## GATS protein-like 2 (GATSL2), Homo sapiens

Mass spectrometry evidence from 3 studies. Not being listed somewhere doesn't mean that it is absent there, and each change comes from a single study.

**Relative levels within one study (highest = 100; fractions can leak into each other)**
• CAL-51 cells 100, MDA-MB-157 cells 57, MCF7 cells 40, T47D cells 40, down to SUM149PT cells 24

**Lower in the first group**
• Plasmax vs EMEM culture medium [human CRL-1620 brain cancer cells]: quantified only in EMEM (n=3)
• day 59 duct-like organoids vs day 13 pancreatic progenitors [pancreatic cells differentiated in vitro from human embryonic stem cell line HUES8]: 1.7x (n=3)